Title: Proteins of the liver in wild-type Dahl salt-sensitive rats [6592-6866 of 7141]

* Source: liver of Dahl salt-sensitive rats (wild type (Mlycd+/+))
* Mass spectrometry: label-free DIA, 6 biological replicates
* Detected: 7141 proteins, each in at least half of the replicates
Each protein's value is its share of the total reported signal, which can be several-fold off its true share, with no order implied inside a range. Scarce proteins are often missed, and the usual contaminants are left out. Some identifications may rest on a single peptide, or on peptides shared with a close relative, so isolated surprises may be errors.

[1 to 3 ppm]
* Abcc3
* Adarb1
* B3gnt2
* Btrc
* Cbx4
* Cd180
* Cep131
* D3ZS75
* Ddx52
* Eif4ebp1
* ENSRNOG00000070415
* Fam222b
* Fastkd5
* Fut8
* Gnl2
* Hectd4
* Hif1an
* Mfsd6
* Micall1
* Nek4
* Nid1
* Noc3l
* Peak1
* Peg3
* Perp
* Postn
* Prmt7
* Rap2c
* Rell1
* Rfx1
* Ripk2
* Rpl36a
* Sh3d19
* Srcap
* Tbc1d4
* Urb1
* Zfp346

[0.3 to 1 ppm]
* A0A096MJV7
* A0A0G2JXM2
* A0A0G2K130
* A0A8I5Y4J3
* A0A8I5ZU42
* A0A8I6A0X1
* A0A8I6A7L0
* A0A8I6ABB9
* A0A8I6AD06
* A0A8I6AF99
* A0A8I6AI27
* A0A8I6AIB5
* A0A8I6AIR7
* A0A8I6G721
* A0A8J8XWH8
* Aagab – Alpha- and gamma-adaptin-binding protein p34
* Abca8 – ATP binding cassette subfamily A member 8
* Abcc10 – ATP-binding cassette sub-family C member 10
* Abcg5 – ATP-binding cassette sub-family G member 5
* Abhd17a – Alpha/beta hydrolase domain-containing protein 17A
* Abhd17b – Alpha/beta hydrolase domain-containing protein 17B
* Abi2 – Abl-interactor 2
* Abl1 – Tyrosine-protein kinase
* AC139642.2 – Uncharacterized protein
* Acmsd – 2-amino-3-carboxymuconate-6-semialdehyde decarboxylase
* Actr8 – Actin related protein 8
* Adh7 – All-trans-retinol dehydrogenase [NAD(+)] ADH7
* Ag2 – Uncharacterized protein C11orf96 homolog
* Aga – N(4)-(Beta-N-acetylglucosaminyl)-L-asparaginase
* Ago4 – Protein argonaute-4
* Ankh – Mineralization regulator ANKH
* Ankrd50 – Ankyrin repeat domain containing 50
* Ap4e1 – AP-4 complex subunit epsilon
* Apc – Adenomatous polyposis coli protein
* Aph1bl2 – Gamma-secretase subunit APH-1
* Apobr – Apolipoprotein B receptor
* Arap2 – Arf-GAP with Rho-GAP domain, ANK repeat and PH domain-containing protein 2
* Arhgap27 – Rho GTPase-activating protein 27
* Arhgap31 – Rho GTPase activating protein 31
* Arhgap6 – Rho GTPase activating protein 6
* Atf7 – Cyclic AMP-dependent transcription factor ATF-7
* Atm – Serine-protein kinase ATM
* B0BN89
* B2RZD0
* B4F7B2
* B4galt7 – Beta-1,4-galactosyltransferase
* B9d2 – B9 domain-containing protein 2
* Blm – DNA 3'-5' helicase
* Bod1l1 – Biorientation of chromosomes in cell division 1-like 1
* Brap – BRCA1-associated protein
* Brd2 – Bromodomain-containing protein 2
* Cables2 – Cdk5 and Abl enzyme substrate 2
* Cblb – E3 ubiquitin-protein ligase CBL-B
* Cd99l2 – CD99 antigen-like protein 2
* Cdan1 – Codanin 1
* Cdk5rap1 – Mitochondrial tRNA methylthiotransferase CDK5RAP1
* Cdkn2b – Cyclin-dependent kinase 4 inhibitor B
* Chd1l – Chromodomain helicase DNA binding protein 1-like
* Clec10a – C-type lectin domain family 10 member A
* Clec11a – C-type lectin domain family 11 member A
* Cmklr1 – Chemerin-like receptor 1
* Colec12 – Collectin-12
* Cops9 – COP9 signalosome complex subunit 9
* Crcp – DNA-directed RNA polymerase III subunit RPC9
* Crtc3 – CREB regulated transcription coactivator 3
* Cux1 – Homeobox protein cut-like 1
* D3ZR63
* Dcun1d3 – DCN1-like protein 3
* Ddx10 – ATP-dependent RNA helicase
* Dimt1 – rRNA adenine N(6)-methyltransferase
* Dnttip2 – Deoxynucleotidyltransferase, terminal, interacting protein 2
* Dock10 – Dedicator of cytokinesis 10
* Dop1a – DOP1 leucine zipper like protein A
* Dpf3 – Double PHD fingers 3
* Dusp6 – Dual specificity protein phosphatase 6
* Dvl2 – Dishevelled segment polarity protein 2
* Dxo – Decapping and exoribonuclease protein
* Dynlt1 – Dynein light chain Tctex-type 1
* Efcab14 – EF-hand calcium binding domain 14
* Eif1ax – Eukaryotic translation initiation factor 4C
* Elovl6 – Very long chain fatty acid elongase 6
* ENSRNOG00000068563 – Zinc finger protein 950 like 2
* Eps8 – Epidermal growth factor receptor kinase substrate 8
* Ern1 – Serine/threonine-protein kinase/endoribonuclease IRE1
* Ext1 – Exostosin-1
* Extl1 – Exostosin-like 1
* F7EUE3
* Fam120c – Family with sequence similarity 120 member C
* Fam174a – Membrane protein FAM174A
* Far1 – Fatty acyl-CoA reductase 1
* Fastk – Fas-activated serine/threonine kinase
* Fbxo30 – F-box only protein 30
* Fbxw11 – F-box and WD repeat domain containing 11
* Fhip1a – FHF complex subunit HOOK interacting protein 1A
* Fn3k – protein-ribulosamine 3-kinase
* Foxo1 – Forkhead box protein O1
* G3V641
* Gba2 – Non-lysosomal glucosylceramidase
* Gemin8 – GEM (Nuclear organelle) associated protein 8
* Get1 – Guided entry of tail-anchored proteins factor 1
* Glmn – Glomulin, FKBP associated protein
* Golga1 – Golgin subfamily A member 1
* Gpatch1 – G patch domain containing 1
* Gpbp1l1 – Vasculin-like protein 1
* Gtpbp8 – GTP-binding protein 8
* Heca – Hdc homolog, cell cycle regulator
* Hells – Proliferation-associated SNF2-like protein
* Herc1 – HECT and RLD domain containing E3 ubiquitin protein ligase family member 1
* Hrh4 – Histamine H4 receptor
* Hsd11b2 – 11-beta-hydroxysteroid dehydrogenase type 2
* Ift80 – Intraflagellar transport protein 80 homolog
* Inpp5d – Phosphatidylinositol 3,4,5-trisphosphate 5-phosphatase 1
* Irak1 – Interleukin-1 receptor-associated kinase 1
* Irf7 – Interferon regulatory factor 7
* Itm2c – Integral membrane protein 2C
* Jmjd1c – Probable JmjC domain-containing histone demethylation protein 2C
* Jpt1 – Jupiter microtubule associated homolog 1
* Katnb1 – Katanin p80 WD40 repeat-containing subunit B1
* Kcnk12 – Potassium channel subfamily K member 12
* Kctd20 – Potassium channel tetramerization domain containing 20
* Kctd7 – BTB/POZ domain-containing protein KCTD7
* Kdm5a – [histone H3]-trimethyl-L-lysine(4) demethylase
* Klhl34 – Kelch-like family member 34
* Kmt2d – Histone-lysine N-methyltransferase 2D
* Krt7 – Keratin, type II cytoskeletal 7
* Lama4 – Laminin subunit alpha-4
* Lama5 – Laminin subunit alpha-5
* Lig1 – DNA ligase 1
* M0R493
* M0R4A0
* Map3k1 – Mitogen-activated protein kinase kinase kinase 1
* Map3k11 – Mitogen-activated protein kinase kinase kinase 11
* Mast3 – non-specific serine/threonine protein kinase
* Mau2 – MAU2 chromatid cohesion factor homolog
* Mea1 – Male-enhanced antigen 1
* Med21 – Mediator of RNA polymerase II transcription subunit 21
* Mfsd4b3 – Major facilitator superfamily domain containing 4B2 like 2
* Micall2 – MICAL-like protein 2
* Mlh1 – DNA mismatch repair protein Mlh1
* Morc2 – MORC family CW-type zinc finger 2
* Myo10 – Unconventional myosin-X
* N4bp2l1 – NEDD4 binding protein 2-like 1
* Nat9 – Alpha/beta-tubulin-N-acetyltransferase 9
* Nav3 – Neuron navigator 3
* Nf2 – Merlin
* Nhej1 – Non-homologous end-joining factor 1
* Nhsl3 – NHS like 3
* Noc4l – Nucleolar complex protein 4 homolog
* Nr1h3 – Oxysterols receptor LXR-alpha
* Nr2c1 – Nuclear receptor subfamily 2 group C member 1
* Nrde2 – NRDE-2, necessary for RNA interference, domain containing
* Nudt6 – Nucleoside diphosphate-linked moiety X motif 6
* Or5w1 – Olfactory receptor
* Otud5 – OTU domain-containing protein 5
* Palm – Paralemmin-1
* Pced1b – PC-esterase domain-containing protein 1B
* Pcsk9 – Proprotein convertase subtilisin/kexin type 9
* Phrf1 – PHD and RING finger domain-containing protein 1
* Pitpnm1 – Membrane-associated phosphatidylinositol transfer protein 1
* Pla2g4c – Phospholipase A2 group IVC
* Pla2r1 – Secretory phospholipase A2 receptor
* Pld1 – Phospholipase D1
* Plekhm1 – Pleckstrin homology domain-containing family M member 1
* Plxnb1 – Plexin-B1
* Polr3b – DNA-directed RNA polymerase subunit beta
* Polr3e – RNA polymerase III subunit E
* Pomt2 – Dolichyl-phosphate-mannose--protein mannosyltransferase
* Ppm1h – Protein phosphatase 1H
* Ppp2r1b – Serine/threonine-protein phosphatase 2A 65 kDa regulatory subunit A beta isoform
* Prdm10 – PR domain zinc finger protein 10
* Prkdc – DNA-dependent protein kinase catalytic subunit
* Q5I0I1
* Qsox2 – Sulfhydryl oxidase
* Rapgef6 – Rap guanine nucleotide exchange factor 6
* Rbmx2 – RNA-binding motif protein, X-linked 2
* Reln – Reelin
* Rft1 – Protein RFT1 homolog
* Rif1 – Telomere-associated protein RIF1
* Ring1 – E3 ubiquitin-protein ligase RING1
* Ripor1 – Rho family-interacting cell polarization regulator 1
* Rit1 – small monomeric GTPase
* Rnaseh2c – Ribonuclease H2, subunit C
* Rnf216 – Ring finger protein 216
* Rps6kc1 – Ribosomal protein S6 kinase delta-1
* Rspry1 – Ring finger and SPRY domain containing 1
* Rubcn – Rubicon autophagy regulator
* S100a1 – Protein S100-A1
* Saal1 – Bq135360
* Samd4a – Protein Smaug homolog 1
* Sesn1 – Sestrin 1
* Sesn3 – Sestrin 3
* Shf – Src homology 2 domain containing F
* Slc12a2 – Solute carrier family 12 member 2
* Slc36a1 – Proton-coupled amino acid transporter 1
* Slc38a9 – Neutral amino acid transporter 9
* Slc6a13 – Sodium- and chloride-dependent GABA transporter 2
* Smarcad1 – SWI/SNF-related matrix-associated actin-dependent regulator of chromatin subfamily A containing DEAD/H box 1
* Smg9 – Nonsense-mediated mRNA decay factor SMG9
* Snx14 – Sorting nexin 14
* Snx29 – Sorting nexin 29
* Sp3 – Sp3 transcription factor
* Sppl2b – Signal peptide peptidase-like 2B
* St3gal4 – CMP-N-acetylneuraminate-beta-galactosamide-alpha-2,3-sialyltransferase 4
* Stau2 – Double-stranded RNA-binding protein Staufen homolog 2
* Stk11ip – Serine/threonine-protein kinase 11-interacting protein
* Sun1 – Sad1 and UNC84 domain containing 1
* Susd2 – Sushi domain containing 2
* Taf8 – Transcription initiation factor TFIID subunit 8
* Tbc1d7 – TBC1 domain family member 7
* Tcf20 – Transcription factor 20
* Tfb2m – Dimethyladenosine transferase 2, mitochondrial
* Tnfaip8 – Tumor necrosis factor alpha-induced protein 8
* Top1mt – DNA topoisomerase I, mitochondrial
* Tor1aip2l1 – Torsin 1A interacting protein 2 like 1
* Tor3a – Torsin-3A
* Tprn – Taperin
* Trappc2b – Trafficking protein particle complex subunit 2B
* Trit1 – tRNA dimethylallyltransferase
* Tsen15 – tRNA-splicing endonuclease subunit SEN15
* Ttf2 – Transcription termination factor 2
* Tti2 – TELO2-interacting protein 2
* Tubal3 – Tubulin alpha chain
* Tusc1 – Tumor suppressor candidate 1
* Twsg1 – Twisted gastrulation BMP signaling modulator 1
* Txndc11 – Thioredoxin domain containing 11
* Urgcp – Upregulator of cell proliferation
* Utp25 – U3 small nucleolar RNA-associated protein 25 homolog
* Vezf1 – Vascular endothelial zinc finger 1
* Vipr1 – Vasoactive intestinal polypeptide receptor 1
* Wdfy3 – WD repeat and FYVE domain-containing protein 3
* Wdr75 – WD repeat-containing protein 75
* Wipi1 – WD repeat domain, phosphoinositide interacting 1
* Wwtr1 – WW domain containing transcription regulator 1
* Xkr4 – XK-related protein 4
* Yipf1 – Protein YIPF1
* Zfp644 – Zinc finger protein 644
* Znf24 – Zinc finger protein 24
* Znf513 – Zinc finger protein 513